# GLYMA_05G134900, Uncharacterized protein in Glycine max

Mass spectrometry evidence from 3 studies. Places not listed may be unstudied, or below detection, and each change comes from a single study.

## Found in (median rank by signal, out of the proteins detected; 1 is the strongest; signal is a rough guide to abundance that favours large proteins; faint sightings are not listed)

• root — #2200 of 5500 (1 study)
• radicle — #1900 of 3100 (1 study)
• leaf — #4300 of 7200 (1 study)